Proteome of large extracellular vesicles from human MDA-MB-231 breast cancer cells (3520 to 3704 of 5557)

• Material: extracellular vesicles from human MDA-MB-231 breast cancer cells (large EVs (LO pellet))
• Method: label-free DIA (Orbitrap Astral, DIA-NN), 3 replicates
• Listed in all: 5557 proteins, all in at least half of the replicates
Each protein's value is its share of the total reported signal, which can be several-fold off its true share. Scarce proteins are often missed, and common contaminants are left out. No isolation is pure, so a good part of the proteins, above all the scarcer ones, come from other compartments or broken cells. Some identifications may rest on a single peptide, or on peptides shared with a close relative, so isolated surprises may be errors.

• LY75 [O60449]  18 ppm, annotated in: membrane
• VPS16 [Q9H269]  18 ppm, annotated in: late endosome membrane and lysosome
• RPAP1 [Q9BWH6]  18 ppm, found in 2 of 3, annotated in: nucleus
• USP39 [Q53GS9]  18 ppm, annotated in: nucleus
• ANKHD1 [Q8IWZ3]  18 ppm, annotated in: cytoplasm
• PCID2 [Q5JVF3]  18 ppm, annotated in: cytoplasm and nucleus
• COQ3 [Q9NZJ6]  18 ppm, annotated in: mitochondrion
• SEMA3C [Q99985]  18 ppm, annotated in: secreted
• ALG6 [Q9Y672]  18 ppm, annotated in: endoplasmic reticulum
• PTPRE [P23469]  18 ppm, annotated in: cell membrane and cytoplasm
• TXLNA [P40222]  17 ppm
• KIF4A [O95239]  17 ppm, annotated in: nucleus and cytoplasm
• MARCHF6 [O60337]  17 ppm, annotated in: endoplasmic reticulum
• CRELD1 [Q96HD1]  17 ppm, annotated in: membrane
• IFIT2 [P09913]  17 ppm, annotated in: cytoplasm and endoplasmic reticulum
• CDK17 [Q00537]  17 ppm
• ATAD2 [Q6PL18]  17 ppm, annotated in: nucleus
• ATP9A [O75110]  17 ppm, annotated in: early endosome membrane and recycling endosome membrane
• DNAJC7 [Q99615]  17 ppm, annotated in: cytoplasm and nucleus
• AURKB [Q96GD4]  17 ppm, annotated in: nucleus and chromosome
• PPP1R13L [Q8WUF5]  17 ppm, annotated in: cytoplasm and nucleus
• ABI2 [Q9NYB9]  17 ppm, annotated in: cytoplasm and nucleus
• MFAP3 [P55082]  17 ppm, annotated in: cell membrane
• UCK2 [Q9BZX2]  17 ppm
• NQO2 [P16083]  17 ppm, annotated in: cytoplasm
• TRIM33 [Q9UPN9]  17 ppm, annotated in: nucleus
• MRPL3 [P09001]  17 ppm, annotated in: mitochondrion
• RAP2A [P10114]  17 ppm, annotated in: midbody and cell projection
• EIF1B [O60739]  17 ppm
• TIAL1 [Q01085]  17 ppm, annotated in: nucleus and cytoplasm
• UBE2T [Q9NPD8]  17 ppm, annotated in: nucleus
• SH3BP4 [Q9P0V3]  17 ppm, annotated in: membrane and clathrin-coated pit
• G3BP2 [Q9UN86]  17 ppm, annotated in: cytoplasm and stress granule
• EPS15L1 [Q9UBC2]  17 ppm, annotated in: cell membrane and nucleus
• AKT1S1 [Q96B36]  17 ppm, annotated in: cytoplasm and cytosol
• STAMBPL1 [Q96FJ0]  17 ppm
• LSG1 [Q9H089]  17 ppm, annotated in: cytoplasm and endoplasmic reticulum
• KIF14 [Q15058]  17 ppm, annotated in: nucleus and cytoplasm
• RAB24 [Q969Q5]  17 ppm, annotated in: cytoplasm and cytosol
• TRMT112 [Q9UI30]  17 ppm, annotated in: nucleus and nucleoplasm
• WDR44 [Q5JSH3]  17 ppm, annotated in: cytoplasm and cytosol
• STAMBP [O95630]  17 ppm, annotated in: nucleus and membrane
• FHOD1 [Q9Y613]  17 ppm, annotated in: cytoplasm and cytoskeleton
• MYO1D [O94832]  17 ppm, annotated in: cytoplasm and perikaryon
• HSDL2 [Q6YN16]  17 ppm, annotated in: peroxisome and mitochondrion
• CNNM2 [Q9H8M5]  17 ppm, annotated in: cell membrane
• TRIM28 [Q13263]  17 ppm, annotated in: nucleus
• GTPBP1 [O00178]  17 ppm, annotated in: cytoplasm
• THOC2 [Q8NI27]  17 ppm, annotated in: nucleus and cytoplasm
• TGFBR1 [P36897]  17 ppm, annotated in: cell membrane and cell junction
• PTPN14 [Q15678]  17 ppm, annotated in: cytoplasm and cytoskeleton
• PTGR1 [Q14914]  17 ppm, annotated in: cytoplasm
• ZYX [Q15942]  17 ppm, annotated in: cytoplasm and cytoskeleton
• NCOA4 [Q13772]  17 ppm, annotated in: cytoplasmic vesicle and autophagosome
• NBEAL1 [Q6ZS30]  17 ppm
• DIPK2A [Q8NDZ4]  17 ppm, annotated in: cytoplasmic vesicle and copi-coated vesicle
• PCBD2 [Q9H0N5]  17 ppm
• ERCC6L [Q2NKX8]  17 ppm, annotated in: chromosome and centromere
• MCAT [Q8IVS2]  17 ppm, annotated in: mitochondrion
• COPS7B [Q9H9Q2]  17 ppm, annotated in: cytoplasm and nucleus
• USP7 [Q93009]  17 ppm, annotated in: nucleus and cytoplasm
• AMFR [Q9UKV5]  17 ppm, annotated in: endoplasmic reticulum
• ATP2C1 [P98194]  17 ppm, annotated in: Golgi
• PIK3C3 [Q8NEB9]  17 ppm, annotated in: midbody and late endosome
• SERPINB2 [P05120]  17 ppm, found in 2 of 3, annotated in: cytoplasm and secreted
• OXSM [Q9NWU1]  17 ppm, annotated in: mitochondrion
• SIRPA [P78324]  17 ppm, annotated in: membrane
• COL6A2 [P12110]  17 ppm, annotated in: secreted and extracellular space
• FNBP1L [Q5T0N5]  17 ppm, annotated in: cytoplasm and cytoskeleton
• PKN2 [Q16513]  17 ppm, annotated in: cytoplasm and nucleus
• ADD1 [P35611]  17 ppm, annotated in: cytoplasm and cytoskeleton
• AGL [P35573]  17 ppm, annotated in: cytoplasm
• ISOC2 [Q96AB3]  17 ppm, annotated in: cytoplasm and nucleus
• RSL1D1 [O76021]  17 ppm, annotated in: nucleus and nucleolus
• ASL [P04424]  17 ppm
• LSM1 [O15116]  17 ppm, annotated in: cytoplasm and p-body
• HDGFL3 [Q9Y3E1]  17 ppm, annotated in: nucleus
• FAM98A [Q8NCA5]  17 ppm
• PAPSS2 [O95340]  17 ppm
• NRBP1 [Q9UHY1]  17 ppm, annotated in: cytoplasm and cell cortex
• PMM2 [O15305]  17 ppm, annotated in: cytoplasm
• CAMK1 [Q14012]  17 ppm, annotated in: cytoplasm and nucleus
• MAPKAPK2 [P49137]  17 ppm, annotated in: cytoplasm and nucleus
• NUP160 [Q12769]  17 ppm, annotated in: nucleus and nuclear pore complex
• SMC4 [Q9NTJ3]  17 ppm, annotated in: nucleus and cytoplasm
• BID [P55957]  17 ppm, annotated in: cytoplasm and mitochondrion
• TTC19 [Q6DKK2]  17 ppm, annotated in: mitochondrion
• MRPL9 [Q9BYD2]  17 ppm, annotated in: mitochondrion
• PPTC7 [Q8NI37]  17 ppm, annotated in: mitochondrion
• WASHC2A [Q641Q2]  17 ppm, annotated in: early endosome membrane and cell membrane
• SMC2 [O95347]  17 ppm, annotated in: nucleus and cytoplasm
• ATRIP [Q8WXE1]  17 ppm, found in 2 of 3, annotated in: nucleus
• RPL32 [P62910]  17 ppm, annotated in: cytoplasm
• STK38 [Q15208]  17 ppm, annotated in: nucleus and cytoplasm
• BCAR1 [P56945]  17 ppm, annotated in: cell junction and focal adhesion
• TPST2 [O60704]  17 ppm, annotated in: Golgi
• MRPL11 [Q9Y3B7]  17 ppm, annotated in: mitochondrion
• YBEY [P58557]  17 ppm, annotated in: nucleus
• ENY2 [Q9NPA8]  17 ppm, annotated in: nucleus and nucleoplasm
• GPD1L [Q8N335]  17 ppm, annotated in: cytoplasm
• MRM1 [Q6IN84]  17 ppm, annotated in: mitochondrion
• PRPH [P41219]  17 ppm, found in 2 of 3, annotated in: cytoplasm and cytoskeleton
• VIRMA [Q69YN4]  17 ppm, annotated in: nucleus and nucleoplasm
• WDR26 [Q9H7D7]  17 ppm, annotated in: cytoplasm and nucleus
• PGM3 [O95394]  17 ppm
• ZZEF1 [O43149]  17 ppm
• COPS7A [Q9UBW8]  17 ppm, annotated in: cytoplasm and nucleus
• MRPS30 [Q9NP92]  16 ppm, annotated in: mitochondrion
• ECHDC3 [Q96DC8]  16 ppm, found in 2 of 3, annotated in: mitochondrion
• NCAPH [Q15003]  16 ppm, annotated in: nucleus and cytoplasm
• HSPA14 [Q0VDF9]  16 ppm, annotated in: cytoplasm and cytosol
• CERS5 [Q8N5B7]  16 ppm, annotated in: endoplasmic reticulum
• CDK2 [P24941]  16 ppm, annotated in: cytoplasm and cytoskeleton
• PSENEN [Q9NZ42]  16 ppm, annotated in: endoplasmic reticulum and Golgi
• ADI1 [Q9BV57]  16 ppm, annotated in: cytoplasm and nucleus
• CUL4A [Q13619]  16 ppm
• MSH6 [P52701]  16 ppm, annotated in: nucleus and chromosome
• MED17 [Q9NVC6]  16 ppm, annotated in: nucleus
• ZPR1 [O75312]  16 ppm, annotated in: nucleus and nucleolus
• SERPINE2 [P07093]  16 ppm, annotated in: secreted and extracellular space
• RRP12 [Q5JTH9]  16 ppm, annotated in: nucleus and nucleolus
• GSDMD [P57764]  16 ppm, annotated in: cytoplasm and cytosol
• MKI67 [P46013]  16 ppm, annotated in: chromosome and nucleus
• PHKG2 [P15735]  16 ppm
• CENPB [P07199]  16 ppm, annotated in: nucleus and chromosome
• STK4 [Q13043]  16 ppm, annotated in: cytoplasm and nucleus
• SLC25A40 [Q8TBP6]  16 ppm, annotated in: mitochondrion
• NUP85 [Q9BW27]  16 ppm, annotated in: nucleus and nuclear pore complex
• COQ5 [Q5HYK3]  16 ppm, annotated in: mitochondrion
• RNF213 [Q63HN8]  16 ppm, annotated in: cytoplasm and cytosol
• ALAS1 [P13196]  16 ppm, annotated in: mitochondrion
• LRRC1 [Q9BTT6]  16 ppm, annotated in: cytoplasm and membrane
• S100A3 [P33764]  16 ppm, annotated in: cytoplasm
• CDH13 [P55290]  16 ppm, annotated in: cell membrane and cytoplasm
• TTL [Q8NG68]  16 ppm, found in 2 of 3
• CHM [P24386]  16 ppm, annotated in: cytoplasm and cytosol
• FAM234B [A2RU67]  16 ppm, annotated in: membrane and Golgi
• PGAP6 [Q9HCN3]  16 ppm, annotated in: cell membrane and lysosome
• TOP2B [Q02880]  16 ppm, annotated in: nucleus and nucleolus
• MED24 [O75448]  16 ppm, annotated in: nucleus
• GUF1 [Q8N442]  16 ppm, annotated in: mitochondrion
• ILK [Q13418]  16 ppm, annotated in: cell junction and focal adhesion
• SPRYD4 [Q8WW59]  16 ppm
• OSTM1 [Q86WC4]  16 ppm, annotated in: lysosome
• BLOC1S1 [P78537]  16 ppm, annotated in: mitochondrion and cytoplasm
• GRIPAP1 [Q4V328]  16 ppm, annotated in: early endosome membrane and recycling endosome membrane
• G6PC3 [Q9BUM1]  16 ppm, annotated in: endoplasmic reticulum
• DISP2 [A7MBM2]  16 ppm, annotated in: membrane
• SIPA1 [Q96FS4]  16 ppm, annotated in: nucleus and cytoplasm
• PHAX [Q9H814]  16 ppm, annotated in: nucleus and nucleoplasm
• TMEM67 [Q5HYA8]  16 ppm, annotated in: cell membrane and endoplasmic reticulum
• SPAG1 [Q07617]  16 ppm, annotated in: cytoplasm and dynein axonemal particle
• LMBRD2 [Q68DH5]  16 ppm, annotated in: cell membrane
• XPO6 [Q96QU8]  16 ppm, annotated in: nucleus and cytoplasm
• KLC2 [Q9H0B6]  16 ppm, annotated in: cytoplasm and cytoskeleton
• FARS2 [O95363]  16 ppm, annotated in: mitochondrion
• DLG3 [Q92796]  16 ppm
• SIPA1L3 [O60292]  16 ppm, annotated in: apical cell membrane
• EXOSC3 [Q9NQT5]  16 ppm, annotated in: cytoplasm and nucleus
• CDK5 [Q00535]  16 ppm, annotated in: cytoplasm and nucleus
• TMEM120A [Q9BXJ8]  16 ppm, annotated in: cell membrane and nucleus
• RBM39 [Q14498]  16 ppm, annotated in: nucleus
• NCK2 [O43639]  16 ppm, annotated in: cytoplasm and endoplasmic reticulum
• STX16 [O14662]  16 ppm, annotated in: Golgi and cytoplasm
• NCAPG [Q9BPX3]  16 ppm, annotated in: nucleus and cytoplasm
• IL1RAP [Q9NPH3]  16 ppm, annotated in: cell membrane and secreted
• NPM3 [O75607]  16 ppm, annotated in: nucleus and nucleolus
• USP32 [Q8NFA0]  16 ppm, annotated in: Golgi
• PLAAT3 [P53816]  16 ppm, annotated in: cell membrane and cytoplasm
• SAR1B [Q9Y6B6]  16 ppm, annotated in: endoplasmic reticulum and Golgi
• OLFML2A [Q68BL7]  16 ppm, annotated in: secreted
• MAN2A2 [P49641]  16 ppm, annotated in: Golgi
• MRPL27 [Q9P0M9]  16 ppm, annotated in: mitochondrion
• SLC9A7 [Q96T83]  16 ppm, annotated in: Golgi and recycling endosome membrane
• ARFIP2 [P53365]  16 ppm, annotated in: Golgi
• CIP2A [Q8TCG1]  16 ppm, annotated in: cytoplasm and chromosome
• EXOSC10 [Q01780]  16 ppm, annotated in: cytoplasm and nucleus
• TMEM231 [Q9H6L2]  16 ppm, annotated in: cell projection and cilium membrane
• LRP1 [Q07954]  16 ppm, annotated in: cell membrane and membrane
• SPG21 [Q9NZD8]  16 ppm, annotated in: cytoplasm and cytosol
• TNC [P24821]  16 ppm, annotated in: secreted and extracellular space
• ISCA1 [Q9BUE6]  16 ppm, annotated in: mitochondrion
• WDR82 [Q6UXN9]  16 ppm, annotated in: nucleus and chromosome
• CARMIL1 [Q5VZK9]  16 ppm, annotated in: cytoplasm and cytoskeleton
• SLC22A5 [O76082]  16 ppm, annotated in: cell membrane and apical cell membrane